Phosphoenolpyruvic acid (entries 1 to 219 of 439)

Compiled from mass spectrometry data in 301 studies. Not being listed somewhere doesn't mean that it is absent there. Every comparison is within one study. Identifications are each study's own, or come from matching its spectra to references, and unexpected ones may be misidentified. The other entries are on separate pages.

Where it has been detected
- liver (Mus musculus) [27 studies]
- blood plasma (Mus musculus) [13 studies]
- blood serum (Mus musculus) [13 studies]
- infected red blood cells (Plasmodium falciparum with Homo sapiens) [11 studies]
- kidney (Mus musculus) [9 studies]
- skeletal muscle (Mus musculus) [8 studies]
- heart (Mus musculus) [8 studies]
- cultured cells (Escherichia coli) [7 studies]
- blood plasma (Homo sapiens) [7 studies]
- K562 cells (Homo sapiens) [6 studies]
- lung (Mus musculus) [6 studies]
- bone marrow-derived macrophages (Mus musculus) [6 studies]
- liver (Rattus norvegicus) [6 studies]
- cultured cells (Saccharomyces cerevisiae) [6 studies]
- red blood cells (Homo sapiens) [5 studies]
- cultured cells (Synechococcus elongatus) [5 studies]
- liver (Homo sapiens) [4 studies]
- blood serum (Homo sapiens) [4 studies]
- cerebrospinal fluid (Mus musculus) [4 studies]
- brain (Mus musculus) [4 studies]
- left ventricle (Homo sapiens) [3 studies]
- A549 cells (Homo sapiens) [3 studies]
- gastrocnemius muscle (Mus musculus) [3 studies]
- hippocampus (Mus musculus) [3 studies]
- heart (Rattus norvegicus) [3 studies]
- uterine fluid (Bos taurus) [2 studies]
- larva (Danio rerio) [2 studies]
- liver (Danio rerio) [2 studies]
- prostate cancer cell lines (Homo sapiens) [2 studies]
- stomach cancer cell lines (Homo sapiens) [2 studies]
- thyroid cancer cells (Homo sapiens) [2 studies]
- urinary tract cancer cells (Homo sapiens) [2 studies]
- pancreas (Homo sapiens) [2 studies]
- PC-3 cells (Homo sapiens) [2 studies]
- cerebrospinal fluid (Homo sapiens) [2 studies]
- saliva (Homo sapiens) [2 studies]
- urine (Homo sapiens) [2 studies]
- xenograft tumor (Homo sapiens with Mus musculus) [2 studies]
- U2OS cells (Homo sapiens) [2 studies]
- A375 cells (Homo sapiens) [2 studies]
- HEK293 cells (Homo sapiens) [2 studies]
- HEK293T cells (Homo sapiens) [2 studies]
- MDA-MB-231 cells (Homo sapiens) [2 studies]
- lung fibroblasts (Mus musculus) [2 studies]
- quadriceps muscle (Mus musculus) [2 studies]
- CD8+ T cells (Mus musculus) [2 studies]
- peritoneal macrophages (Mus musculus) [2 studies]
- spleen (Mus musculus) [2 studies]
- retina (Mus musculus) [2 studies]
- cortex (Mus musculus) [2 studies]
- 3T3-L1 cells (Mus musculus) [2 studies]
- frontal cortex (Mus musculus) [2 studies]
- hippocampus (Rattus norvegicus) [2 studies]
- right ventricle (Rattus norvegicus) [2 studies]
- lung (Rattus norvegicus) [2 studies]
- cultured cells (Salmonella enterica) [2 studies]
- cultured cells (Acinetobacter johnsonii) [1 study]
- cultured cells (Acinetobacter radioresistens) [1 study]
- whole animal (Aphaenogaster picea) [1 study]
- cultured cells (Auxenochlorella protothecoides) [1 study]
- merozoites (Babesia divergens) [1 study]
- cultured cells (Bacillus subtilis) [1 study]
- blood plasma (Bos taurus) [1 study]
- whole animal (Caenorhabditis elegans) [1 study]
- L1 larva (Caenorhabditis elegans) [1 study]
- MDCK cells (Canis lupus familiaris) [1 study]
- edible part (Capsicum annuum) [1 study]
- embryo (Danio rerio) [1 study]
- brain (Danio rerio) [1 study]
- eye (Danio rerio) [1 study]
- fin (Danio rerio) [1 study]
- heart (Danio rerio) [1 study]
- intestine (Danio rerio) [1 study]
- muscle (Danio rerio) [1 study]
- blood serum (Danio rerio) [1 study]
- fruit (Eriobotrya japonica) [1 study]
- edible part (Fragaria x ananassa) [1 study]
- cultured cells (Haemophilus influenzae) [1 study]
- autonomic ganglia cancer cell lines (Homo sapiens) [1 study]
- biliary tract cancer cell lines (Homo sapiens) [1 study]
- bone cancer cell lines (Homo sapiens) [1 study]
- breast cancer cell lines (Homo sapiens) [1 study]
- central nervous system cancer cell lines (Homo sapiens) [1 study]
- endometrium cancer cell lines (Homo sapiens) [1 study]
- haematopoietic and lymphoid cancer cell lines (Homo sapiens) [1 study]
- kidney cancer cell lines (Homo sapiens) [1 study]
- large intestine cancer cell lines (Homo sapiens) [1 study]
- liver cancer cell lines (Homo sapiens) [1 study]
- lung cancer cell lines (Homo sapiens) [1 study]
- esophagus cancer cell lines (Homo sapiens) [1 study]
- ovary cancer cell lines (Homo sapiens) [1 study]
- pancreas cancer cell lines (Homo sapiens) [1 study]
- pleura cancer cell lines (Homo sapiens) [1 study]
- salivary gland cancer cell lines (Homo sapiens) [1 study]
- skin cancer cell lines (Homo sapiens) [1 study]
- soft tissue cancer cell lines (Homo sapiens) [1 study]
- upper aerodigestive tract cancer cell lines (Homo sapiens) [1 study]
- glioma cells (Homo sapiens) [1 study]
- small airway epithelial cells (Homo sapiens) [1 study]
- small airway epithelial cells (Homo sapiens with Human metapneumovirus) [1 study]
- small airway epithelial cells (Homo sapiens with Human respiratory syncytial virus) [1 study]
- prostate (Homo sapiens) [1 study]
- lung fibroblasts (Homo sapiens) [1 study]
- skeletal muscle (Homo sapiens) [1 study]
- HepG2 cells (Homo sapiens) [1 study]
- neuroblastoma cell lines (Homo sapiens) [1 study]
- osteosarcoma cell lines (Homo sapiens) [1 study]
- ovarian cancer cell lines (Homo sapiens) [1 study]
- pancreatic cancer cell lines (Homo sapiens) [1 study]
- soft tissue sarcoma cells (Homo sapiens) [1 study]
- upper aerodigestive cancer cells (Homo sapiens) [1 study]
- HTR-8/SVneo cells (Homo sapiens) [1 study]
- fibroblasts (Homo sapiens) [1 study]
- breast milk (Homo sapiens) [1 study]
- NCI/ADR-RES cells (Homo sapiens) [1 study]
- CAR T cells (Homo sapiens) [1 study]
- induced neurons (Homo sapiens) [1 study]
- HK-2 cells (Homo sapiens) [1 study]
- 786-O cells (Homo sapiens) [1 study]
- 786-M1A cells (Homo sapiens) [1 study]
- 786-M2A cells (Homo sapiens) [1 study]
- HOG cells (Homo sapiens) [1 study]
- brain organoids (Homo sapiens) [1 study]
- midbrain organoids (Homo sapiens) [1 study]
- neutrophils (Homo sapiens) [1 study]
- thyroid (Homo sapiens) [1 study]
- fallopian tube epithelial cells (Homo sapiens) [1 study]
- ovarian cancer cells (Homo sapiens) [1 study]
- BIN-67 cells (Homo sapiens) [1 study]
- UOK262 cells (Homo sapiens) [1 study]
- A549 cells (Homo sapiens with Rickettsia parkeri) [1 study]
- ICC21 cells (Homo sapiens) [1 study]
- prostate tumor xenograft (Homo sapiens with Mus musculus) [1 study]
- feces (Homo sapiens) [1 study]
- SGBS cells (Homo sapiens) [1 study]
- SGBS adipocytes (Homo sapiens) [1 study]
- peripheral blood mononuclear cells (Homo sapiens) [1 study]
- tumor-associated myeloid cells (Homo sapiens) [1 study]
- rectal tumor (Homo sapiens) [1 study]
- KURAMOCHI cells (Homo sapiens) [1 study]
- cortical organoids (Homo sapiens) [1 study]
- CD8 CAR-T cells (Homo sapiens) [1 study]
- primary tumor (Homo sapiens) [1 study]
- metastatic tumor (Homo sapiens) [1 study]
- pulmonary artery smooth muscle cells (Homo sapiens) [1 study]
- MDA-MB-453 cells (Homo sapiens) [1 study]
- lymphoblastoid cells (Homo sapiens) [1 study]
- lung tumor (Homo sapiens) [1 study]
- MIA PaCa-2 cells (Homo sapiens) [1 study]
- blood (Homo sapiens) [1 study]
- SEM cells (Homo sapiens) [1 study]
- CAL-51 cells (Homo sapiens) [1 study]
- A375-VR cells (Homo sapiens) [1 study]
- red blood cells (Homo sapiens with Babesia divergens) [1 study]
- natural killer cells (Homo sapiens) [1 study]
- IMR-90 cells (Homo sapiens) [1 study]
- H1299 cells (Homo sapiens) [1 study]
- A-498 cells (Homo sapiens) [1 study]
- UMRC-2 cells (Homo sapiens) [1 study]
- UMRC-6 cells (Homo sapiens) [1 study]
- clear cell renal cell carcinoma (Homo sapiens) [1 study]
- kidney (Homo sapiens) [1 study]
- right atrium (Homo sapiens) [1 study]
- right ventricle (Homo sapiens) [1 study]
- cerebral cortex (Homo sapiens) [1 study]
- lymphoblastoid cell lines (Homo sapiens) [1 study]
- neural progenitor cells (Homo sapiens) [1 study]
- iPSC-derived forebrain neurons (Homo sapiens) [1 study]
- iPSC-derived forebrain excitatory neurons (Homo sapiens) [1 study]
- 143B cells (Homo sapiens) [1 study]
- NALM-6 cells (Homo sapiens) [1 study]
- REH cells (Homo sapiens) [1 study]
- SEM cells from CNS (Homo sapiens) [1 study]
- edible part (Lactuca sativa) [1 study]
- liver (Macaca fascicularis) [1 study]
- blood serum (Macaca fascicularis) [1 study]
- hepatic portal vein serum (Macaca fascicularis) [1 study]
- cecal contents (Mesocricetus auratus) [1 study]
- heart left ventricle (Mus musculus) [1 study]
- blood serum (Mus musculus with Pseudomonas aeruginosa) [1 study]
- blood (Mus musculus) [1 study]
- kidney cortex (Mus musculus) [1 study]
- cecal contents (Mus musculus) [1 study]
- soft tissue sarcoma (Mus musculus) [1 study]
- urine (Mus musculus with Anaerostipes sp.) [1 study]
- urine (Mus musculus with Citrobacter portucalensis) [1 study]
- podocytes (Mus musculus) [1 study]
- brown adipose tissue (Mus musculus) [1 study]
- CD4+ T cells (Mus musculus) [1 study]
- peritoneal macrophages (Mus musculus with Homo sapiens) [1 study]
- stress erythroid progenitors (Mus musculus) [1 study]
- red blood cells (Mus musculus) [1 study]
- feces (Mus musculus) [1 study]
- colon (Mus musculus) [1 study]
- skeletal muscle (tibialis anterior) (Mus musculus) [1 study]
- skeletal muscle (upper arm) (Mus musculus) [1 study]
- 4T1 cells (Mus musculus) [1 study]
- hematopoietic stem and progenitor cells (Mus musculus) [1 study]
- activated B cells (Mus musculus) [1 study]
- tumor-infiltrating neutrophils (Mus musculus) [1 study]
- intestinal epithelial cells (Mus musculus) [1 study]
- Fh1fl/fl cells (Mus musculus) [1 study]
- Fh1-/- cells (Mus musculus) [1 study]
- kidney epithelial cells (Mus musculus) [1 study]
- heart ventricle (Mus musculus) [1 study]
- subcutaneous adipose tissue (Mus musculus) [1 study]
- cerebral cortex (Mus musculus) [1 study]
- mesenchymal stem cells (Mus musculus) [1 study]
- macrophages (Mus musculus) [1 study]
- tumor-associated myeloid cells (Mus musculus) [1 study]
- blood CD8+ T cells (Mus musculus) [1 study]
- dorsal vagal complex (Mus musculus) [1 study]
- choroid plexus (Mus musculus) [1 study]
- peripheral blood mononuclear cells (Mus musculus) [1 study]
- dorsal root ganglion (Mus musculus) [1 study]
- cultured kidney cells (Mus musculus) [1 study]
- fetal brain (Mus musculus) [1 study]
- fetal heart (Mus musculus) [1 study]
- fetal liver (Mus musculus) [1 study]